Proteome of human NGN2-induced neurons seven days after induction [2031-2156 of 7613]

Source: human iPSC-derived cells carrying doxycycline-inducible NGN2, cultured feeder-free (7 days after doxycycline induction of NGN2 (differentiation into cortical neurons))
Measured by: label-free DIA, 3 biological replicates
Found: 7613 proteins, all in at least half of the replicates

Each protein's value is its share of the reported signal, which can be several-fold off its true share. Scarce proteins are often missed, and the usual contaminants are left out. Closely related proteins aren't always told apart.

{"Gene name": "ARID1A", "Accession": "O14497", "Name": "AT-rich interactive domain-containing protein 1A", "Abundance (ppm)": 65, "Seen in": "3/3"}
{"Gene name": "UNC13B", "Accession": "O14795", "Name": "Protein unc-13 homolog B", "Abundance (ppm)": 65, "Seen in": "3/3"}
{"Gene name": "THOC6", "Accession": "Q86W42", "Name": "THO complex subunit 6", "Abundance (ppm)": 64, "Seen in": "3/3"}
{"Gene name": "ADARB1", "Accession": "P78563", "Name": "Double-stranded RNA-specific editase 1", "Abundance (ppm)": 64, "Seen in": "3/3"}
{"Gene name": "CCDC124", "Accession": "Q96CT7", "Name": "Coiled-coil domain-containing protein 124", "Abundance (ppm)": 64, "Seen in": "3/3"}
{"Gene name": "PDXP", "Accession": "Q96GD0", "Name": "Chronophin", "Abundance (ppm)": 64, "Seen in": "3/3"}
{"Gene name": "CNRIP1", "Accession": "Q96F85", "Name": "CB1 cannabinoid receptor-interacting protein 1", "Abundance (ppm)": 64, "Seen in": "3/3"}
{"Gene name": "CDK5", "Accession": "Q00535", "Name": "Cyclin-dependent kinase 5", "Abundance (ppm)": 64, "Seen in": "3/3"}
{"Gene name": "ACADSB", "Accession": "P45954", "Name": "Short/branched chain specific acyl-CoA dehydrogenase, mitochondrial", "Abundance (ppm)": 64, "Seen in": "3/3"}
{"Gene name": "MYADM", "Accession": "Q96S97", "Name": "Myeloid-associated differentiation marker", "Abundance (ppm)": 64, "Seen in": "3/3"}
{"Gene name": "DRG2", "Accession": "P55039", "Name": "Developmentally-regulated GTP-binding protein 2", "Abundance (ppm)": 64, "Seen in": "3/3"}
{"Gene name": "GNAQ", "Accession": "P50148", "Name": "Guanine nucleotide-binding protein G(q) subunit alpha", "Abundance (ppm)": 64, "Seen in": "3/3"}
{"Gene name": "GNB4", "Accession": "Q9HAV0", "Name": "Guanine nucleotide-binding protein subunit beta-4", "Abundance (ppm)": 64, "Seen in": "3/3"}
{"Gene name": "PRPF4", "Accession": "O43172", "Name": "U4/U6 small nuclear ribonucleoprotein Prp4", "Abundance (ppm)": 64, "Seen in": "3/3"}
{"Gene name": "GPSM1", "Accession": "Q86YR5", "Name": "G-protein-signaling modulator 1", "Abundance (ppm)": 64, "Seen in": "3/3"}
{"Gene name": "TUBG1", "Accession": "P23258", "Name": "Tubulin gamma-1 chain", "Abundance (ppm)": 64, "Seen in": "3/3"}
{"Gene name": "B3GAT3", "Accession": "O94766", "Name": "Galactosylgalactosylxylosylprotein 3-beta-glucuronosyltransferase 3", "Abundance (ppm)": 64, "Seen in": "3/3"}
{"Gene name": "ZNF428", "Accession": "Q96B54", "Name": "Zinc finger protein 428", "Abundance (ppm)": 64, "Seen in": "3/3"}
{"Gene name": "GLRX", "Accession": "P35754", "Name": "Glutaredoxin-1", "Abundance (ppm)": 64, "Seen in": "3/3"}
{"Gene name": "AKAP8L", "Accession": "Q9ULX6", "Name": "A-kinase anchor protein 8-like", "Abundance (ppm)": 64, "Seen in": "3/3"}
{"Gene name": "RBM10", "Accession": "P98175", "Name": "RNA-binding protein 10", "Abundance (ppm)": 63, "Seen in": "3/3"}
{"Gene name": "SCO1", "Accession": "O75880", "Name": "Protein SCO1 homolog, mitochondrial", "Abundance (ppm)": 63, "Seen in": "3/3"}
{"Gene name": "BCR", "Accession": "P11274", "Name": "Breakpoint cluster region protein", "Abundance (ppm)": 63, "Seen in": "3/3"}
{"Gene name": "CDV3", "Accession": "Q9UKY7", "Name": "Protein CDV3 homolog", "Abundance (ppm)": 63, "Seen in": "3/3"}
{"Gene name": "SGPL1", "Accession": "O95470", "Name": "Sphingosine-1-phosphate lyase 1", "Abundance (ppm)": 63, "Seen in": "3/3"}
{"Gene name": "LAS1L", "Accession": "Q9Y4W2", "Name": "Ribosomal biogenesis protein LAS1L", "Abundance (ppm)": 63, "Seen in": "3/3"}
{"Gene name": "COX7A2L", "Accession": "O14548", "Name": "Cytochrome c oxidase subunit 7A2-like, mitochondrial", "Abundance (ppm)": 63, "Seen in": "3/3"}
{"Gene name": "CNPY3", "Accession": "Q9BT09", "Name": "Protein canopy homolog 3", "Abundance (ppm)": 63, "Seen in": "3/3"}
{"Gene name": "MCM2", "Accession": "P49736", "Name": "DNA replication licensing factor MCM2", "Abundance (ppm)": 63, "Seen in": "3/3"}
{"Gene name": "PPCS", "Accession": "Q9HAB8", "Name": "Phosphopantothenate--cysteine ligase", "Abundance (ppm)": 63, "Seen in": "3/3"}
{"Gene name": "MAT2B", "Accession": "Q9NZL9", "Name": "Methionine adenosyltransferase 2 subunit beta", "Abundance (ppm)": 63, "Seen in": "3/3"}
{"Gene name": "DYNLT1", "Accession": "P63172", "Name": "Dynein light chain Tctex-type 1", "Abundance (ppm)": 63, "Seen in": "3/3"}
{"Gene name": "GM2A", "Accession": "P17900", "Name": "Ganglioside GM2 activator", "Abundance (ppm)": 63, "Seen in": "3/3"}
{"Gene name": "TBC1D17", "Accession": "Q9HA65", "Name": "TBC1 domain family member 17", "Abundance (ppm)": 63, "Seen in": "3/3"}
{"Gene name": "MRPL43", "Accession": "Q8N983", "Name": "Large ribosomal subunit protein mL43", "Abundance (ppm)": 63, "Seen in": "3/3"}
{"Gene name": "USP11", "Accession": "P51784", "Name": "Ubiquitin carboxyl-terminal hydrolase 11", "Abundance (ppm)": 63, "Seen in": "3/3"}
{"Gene name": "PBRM1", "Accession": "Q86U86", "Name": "Protein polybromo-1", "Abundance (ppm)": 63, "Seen in": "3/3"}
{"Gene name": "FGD4", "Accession": "Q96M96", "Name": "FYVE, RhoGEF and PH domain-containing protein 4", "Abundance (ppm)": 63, "Seen in": "3/3"}
{"Gene name": "BIN1", "Accession": "O00499", "Name": "Myc box-dependent-interacting protein 1", "Abundance (ppm)": 63, "Seen in": "3/3"}
{"Gene name": "PEF1", "Accession": "Q9UBV8", "Name": "Peflin", "Abundance (ppm)": 63, "Seen in": "3/3"}
{"Gene name": "CHMP4B", "Accession": "Q9H444", "Name": "Charged multivesicular body protein 4b", "Abundance (ppm)": 63, "Seen in": "3/3"}
{"Gene name": "AIP", "Accession": "O00170", "Name": "AH receptor-interacting protein", "Abundance (ppm)": 63, "Seen in": "3/3"}
{"Gene name": "ZC2HC1A", "Accession": "Q96GY0", "Name": "Zinc finger C2HC domain-containing protein 1A", "Abundance (ppm)": 63, "Seen in": "3/3"}
{"Gene name": "HPRT1", "Accession": "P00492", "Name": "Hypoxanthine-guanine phosphoribosyltransferase", "Abundance (ppm)": 62, "Seen in": "3/3"}
{"Gene name": "AHCYL1", "Accession": "O43865", "Name": "S-adenosylhomocysteine hydrolase-like protein 1", "Abundance (ppm)": 62, "Seen in": "3/3"}
{"Gene name": "AP1S2", "Accession": "P56377", "Name": "AP-1 complex subunit sigma-2", "Abundance (ppm)": 62, "Seen in": "3/3"}
{"Gene name": "OSBPL5", "Accession": "Q9H0X9", "Name": "Oxysterol-binding protein-related protein 5", "Abundance (ppm)": 62, "Seen in": "3/3"}
{"Gene name": "IDH3G", "Accession": "P51553", "Name": "Isocitrate dehydrogenase [NAD] subunit gamma, mitochondrial", "Abundance (ppm)": 62, "Seen in": "3/3"}
{"Gene name": "MCM7", "Accession": "P33993", "Name": "DNA replication licensing factor MCM7", "Abundance (ppm)": 62, "Seen in": "3/3"}
{"Gene name": "CZIB", "Accession": "Q9NWV4", "Name": "CXXC motif containing zinc binding protein", "Abundance (ppm)": 62, "Seen in": "3/3"}
{"Gene name": "ZMYM2", "Accession": "Q9UBW7", "Name": "Zinc finger MYM-type protein 2", "Abundance (ppm)": 62, "Seen in": "3/3"}
{"Gene name": "TMEM30A", "Accession": "Q9NV96", "Name": "Cell cycle control protein 50A", "Abundance (ppm)": 62, "Seen in": "3/3"}
{"Gene name": "GORASP2", "Accession": "Q9H8Y8", "Name": "Golgi reassembly-stacking protein 2", "Abundance (ppm)": 62, "Seen in": "3/3"}
{"Gene name": "NDUFA5", "Accession": "Q16718", "Name": "NADH dehydrogenase [ubiquinone] 1 alpha subcomplex subunit 5", "Abundance (ppm)": 62, "Seen in": "3/3"}
{"Gene name": "DMAC2L", "Accession": "Q99766", "Name": "ATP synthase subunit s, mitochondrial", "Abundance (ppm)": 62, "Seen in": "3/3"}
{"Gene name": "PIP4K2B", "Accession": "P78356", "Name": "Phosphatidylinositol 5-phosphate 4-kinase type-2 beta", "Abundance (ppm)": 62, "Seen in": "3/3"}
{"Gene name": "MRPS7", "Accession": "Q9Y2R9", "Name": "Small ribosomal subunit protein uS7m", "Abundance (ppm)": 62, "Seen in": "3/3"}
{"Gene name": "ALDH16A1", "Accession": "Q8IZ83", "Name": "Aldehyde dehydrogenase family 16 member A1", "Abundance (ppm)": 62, "Seen in": "3/3"}
{"Gene name": "UROD", "Accession": "P06132", "Name": "Uroporphyrinogen decarboxylase", "Abundance (ppm)": 62, "Seen in": "3/3"}
{"Gene name": "VPS36", "Accession": "Q86VN1", "Name": "Vacuolar protein-sorting-associated protein 36", "Abundance (ppm)": 62, "Seen in": "3/3"}
{"Gene name": "MTOR", "Accession": "P42345", "Name": "Serine/threonine-protein kinase mTOR", "Abundance (ppm)": 62, "Seen in": "3/3"}
{"Gene name": "MRPL14", "Accession": "Q6P1L8", "Name": "Large ribosomal subunit protein uL14m", "Abundance (ppm)": 62, "Seen in": "3/3"}
{"Gene name": "PRRT2", "Accession": "Q7Z6L0", "Name": "Proline-rich transmembrane protein 2", "Abundance (ppm)": 62, "Seen in": "3/3"}
{"Gene name": "TRA2A", "Accession": "Q13595", "Name": "Transformer-2 protein homolog alpha", "Abundance (ppm)": 62, "Seen in": "3/3"}
{"Gene name": "SUPT5H", "Accession": "O00267", "Name": "Transcription elongation factor SPT5", "Abundance (ppm)": 62, "Seen in": "3/3"}
{"Gene name": "CHERP", "Accession": "Q8IWX8", "Name": "Calcium homeostasis endoplasmic reticulum protein", "Abundance (ppm)": 61, "Seen in": "3/3"}
{"Gene name": "INPP5F", "Accession": "Q9Y2H2", "Name": "Phosphatidylinositide phosphatase SAC2", "Abundance (ppm)": 61, "Seen in": "3/3"}
{"Gene name": "PAM", "Accession": "P19021", "Name": "Peptidyl-glycine alpha-amidating monooxygenase", "Abundance (ppm)": 61, "Seen in": "3/3"}
{"Gene name": "ATP8A1", "Accession": "Q9Y2Q0", "Name": "Phospholipid-transporting ATPase IA", "Abundance (ppm)": 61, "Seen in": "3/3"}
{"Gene name": "DNAJA3", "Accession": "Q96EY1", "Name": "DnaJ homolog subfamily A member 3, mitochondrial", "Abundance (ppm)": 61, "Seen in": "3/3"}
{"Gene name": "VPS13C", "Accession": "Q709C8", "Name": "Intermembrane lipid transfer protein VPS13C", "Abundance (ppm)": 61, "Seen in": "3/3"}
{"Gene name": "EMC8", "Accession": "O43402", "Name": "ER membrane protein complex subunit 8", "Abundance (ppm)": 61, "Seen in": "3/3"}
{"Gene name": "TIMM9", "Accession": "Q9Y5J7", "Name": "Mitochondrial import inner membrane translocase subunit Tim9", "Abundance (ppm)": 61, "Seen in": "3/3"}
{"Gene name": "CFDP1", "Accession": "Q9UEE9", "Name": "Craniofacial development protein 1", "Abundance (ppm)": 61, "Seen in": "3/3"}
{"Gene name": "EXOSC4", "Accession": "Q9NPD3", "Name": "Exosome complex component RRP41", "Abundance (ppm)": 61, "Seen in": "3/3"}
{"Gene name": "USP39", "Accession": "Q53GS9", "Name": "Ubiquitin carboxyl-terminal hydrolase 39", "Abundance (ppm)": 61, "Seen in": "3/3"}
{"Gene name": "RFC4", "Accession": "P35249", "Name": "Replication factor C subunit 4", "Abundance (ppm)": 61, "Seen in": "3/3"}
{"Gene name": "RANBP6", "Accession": "O60518", "Name": "Ran-binding protein 6", "Abundance (ppm)": 61, "Seen in": "3/3"}
{"Gene name": "WDR26", "Accession": "Q9H7D7", "Name": "WD repeat-containing protein 26", "Abundance (ppm)": 61, "Seen in": "3/3"}
{"Gene name": "NAE1", "Accession": "Q13564", "Name": "NEDD8-activating enzyme E1 regulatory subunit", "Abundance (ppm)": 61, "Seen in": "3/3"}
{"Gene name": "WDR19", "Accession": "Q8NEZ3", "Name": "WD repeat-containing protein 19", "Abundance (ppm)": 61, "Seen in": "3/3"}
{"Gene name": "ENSA", "Accession": "O43768", "Name": "Alpha-endosulfine", "Abundance (ppm)": 61, "Seen in": "2/3"}
{"Gene name": "MANF", "Accession": "P55145", "Name": "Mesencephalic astrocyte-derived neurotrophic factor", "Abundance (ppm)": 61, "Seen in": "3/3"}
{"Gene name": "SMARCE1", "Accession": "Q969G3", "Name": "SWI/SNF-related matrix-associated actin-dependent regulator of chromatin subfamily E member 1", "Abundance (ppm)": 61, "Seen in": "3/3"}
{"Gene name": "RASA1", "Accession": "P20936", "Name": "Ras GTPase-activating protein 1", "Abundance (ppm)": 61, "Seen in": "3/3"}
{"Gene name": "SKIC3", "Accession": "Q6PGP7", "Name": "Superkiller complex protein 3", "Abundance (ppm)": 61, "Seen in": "3/3"}
{"Gene name": "EIF1B", "Accession": "O60739", "Name": "Eukaryotic translation initiation factor 1b", "Abundance (ppm)": 61, "Seen in": "3/3"}
{"Gene name": "SNX27", "Accession": "Q96L92", "Name": "Sorting nexin-27", "Abundance (ppm)": 61, "Seen in": "3/3"}
{"Gene name": "CIAO2B", "Accession": "Q9Y3D0", "Name": "Cytosolic iron-sulfur assembly component 2B", "Abundance (ppm)": 61, "Seen in": "3/3"}
{"Gene name": "STAU1", "Accession": "O95793", "Name": "Double-stranded RNA-binding protein Staufen homolog 1", "Abundance (ppm)": 60, "Seen in": "3/3"}
{"Gene name": "SMARCB1", "Accession": "Q12824", "Name": "SWI/SNF-related matrix-associated actin-dependent regulator of chromatin subfamily B member 1", "Abundance (ppm)": 60, "Seen in": "3/3"}
{"Gene name": "MSH6", "Accession": "P52701", "Name": "DNA mismatch repair protein Msh6", "Abundance (ppm)": 60, "Seen in": "3/3"}
{"Gene name": "DCPS", "Accession": "Q96C86", "Name": "m7GpppX diphosphatase", "Abundance (ppm)": 60, "Seen in": "3/3"}
{"Gene name": "ADRM1", "Accession": "Q16186", "Name": "Proteasomal ubiquitin receptor ADRM1", "Abundance (ppm)": 60, "Seen in": "3/3"}
{"Gene name": "PAM16", "Accession": "Q9Y3D7", "Name": "Mitochondrial import inner membrane translocase subunit TIM16", "Abundance (ppm)": 60, "Seen in": "3/3"}
{"Gene name": "TKFC", "Accession": "Q3LXA3", "Name": "Triokinase/FMN cyclase", "Abundance (ppm)": 60, "Seen in": "3/3"}
{"Gene name": "GLRX5", "Accession": "Q86SX6", "Name": "Glutaredoxin-related protein 5, mitochondrial", "Abundance (ppm)": 60, "Seen in": "3/3"}
{"Gene name": "GSPT2", "Accession": "Q8IYD1", "Name": "Eukaryotic peptide chain release factor GTP-binding subunit ERF3B", "Abundance (ppm)": 60, "Seen in": "3/3"}
{"Gene name": "PTPN2", "Accession": "P17706", "Name": "Tyrosine-protein phosphatase non-receptor type 2", "Abundance (ppm)": 60, "Seen in": "3/3"}
{"Gene name": "STK39", "Accession": "Q9UEW8", "Name": "STE20/SPS1-related proline-alanine-rich protein kinase", "Abundance (ppm)": 60, "Seen in": "3/3"}
{"Gene name": "PUM1", "Accession": "Q14671", "Name": "Pumilio homolog 1", "Abundance (ppm)": 60, "Seen in": "3/3"}
{"Gene name": "PDS5A", "Accession": "Q29RF7", "Name": "Sister chromatid cohesion protein PDS5 homolog A", "Abundance (ppm)": 60, "Seen in": "3/3"}
{"Gene name": "NUP214", "Accession": "P35658", "Name": "Nuclear pore complex protein Nup214", "Abundance (ppm)": 60, "Seen in": "3/3"}
{"Gene name": "SLC1A4", "Accession": "P43007", "Name": "Neutral amino acid transporter A", "Abundance (ppm)": 60, "Seen in": "3/3"}
{"Gene name": "RAB39B", "Accession": "Q96DA2", "Name": "Ras-related protein Rab-39B", "Abundance (ppm)": 60, "Seen in": "3/3"}
{"Gene name": "PUS7", "Accession": "Q96PZ0", "Name": "Pseudouridylate synthase 7 homolog", "Abundance (ppm)": 60, "Seen in": "3/3"}
{"Gene name": "DHTKD1", "Accession": "Q96HY7", "Name": "2-oxoadipate dehydrogenase complex component E1", "Abundance (ppm)": 60, "Seen in": "3/3"}
{"Gene name": "HEXA", "Accession": "P06865", "Name": "Beta-hexosaminidase subunit alpha", "Abundance (ppm)": 60, "Seen in": "3/3"}
{"Gene name": "GMPPA", "Accession": "Q96IJ6", "Name": "Mannose-1-phosphate guanylyltransferase regulatory subunit alpha", "Abundance (ppm)": 60, "Seen in": "3/3"}
{"Gene name": "HNRNPLL", "Accession": "Q8WVV9", "Name": "Heterogeneous nuclear ribonucleoprotein L-like", "Abundance (ppm)": 59, "Seen in": "3/3"}
{"Gene name": "LSAMP", "Accession": "Q13449", "Name": "Limbic system-associated membrane protein", "Abundance (ppm)": 59, "Seen in": "3/3"}
{"Gene name": "PPP2R5C", "Accession": "Q13362", "Name": "Serine/threonine-protein phosphatase 2A 56 kDa regulatory subunit gamma isoform", "Abundance (ppm)": 59, "Seen in": "3/3"}
{"Gene name": "VPS16", "Accession": "Q9H269", "Name": "Vacuolar protein sorting-associated protein 16 homolog", "Abundance (ppm)": 59, "Seen in": "3/3"}
{"Gene name": "P3H1", "Accession": "Q32P28", "Name": "Prolyl 3-hydroxylase 1", "Abundance (ppm)": 59, "Seen in": "3/3"}
{"Gene name": "ARSF", "Accession": "P54793", "Name": "Arylsulfatase F", "Abundance (ppm)": 59, "Seen in": "3/3"}
{"Gene name": "LRWD1", "Accession": "Q9UFC0", "Name": "Leucine-rich repeat and WD repeat-containing protein 1", "Abundance (ppm)": 59, "Seen in": "3/3"}
{"Gene name": "ZMYND8", "Accession": "Q9ULU4", "Name": "MYND-type zinc finger-containing chromatin reader ZMYND8", "Abundance (ppm)": 59, "Seen in": "3/3"}
{"Gene name": "TAOK1", "Accession": "Q7L7X3", "Name": "Serine/threonine-protein kinase TAO1", "Abundance (ppm)": 59, "Seen in": "3/3"}
{"Gene name": "TRIO", "Accession": "O75962", "Name": "Triple functional domain protein", "Abundance (ppm)": 59, "Seen in": "3/3"}
{"Gene name": "NAA50", "Accession": "Q9GZZ1", "Name": "N-alpha-acetyltransferase 50", "Abundance (ppm)": 59, "Seen in": "3/3"}
{"Gene name": "STAU2", "Accession": "Q9NUL3", "Name": "Double-stranded RNA-binding protein Staufen homolog 2", "Abundance (ppm)": 59, "Seen in": "3/3"}
{"Gene name": "CTNNA2", "Accession": "P26232", "Name": "Catenin alpha-2", "Abundance (ppm)": 59, "Seen in": "3/3"}
{"Gene name": "IER3IP1", "Accession": "Q9Y5U9", "Name": "Immediate early response 3-interacting protein 1", "Abundance (ppm)": 59, "Seen in": "3/3"}
{"Gene name": "RTN1", "Accession": "Q16799", "Name": "Reticulon-1", "Abundance (ppm)": 59, "Seen in": "3/3"}
{"Gene name": "PPP6C", "Accession": "O00743", "Name": "Serine/threonine-protein phosphatase 6 catalytic subunit", "Abundance (ppm)": 59, "Seen in": "3/3"}
{"Gene name": "BRCC3", "Accession": "P46736", "Name": "Lys-63-specific deubiquitinase BRCC36", "Abundance (ppm)": 59, "Seen in": "3/3"}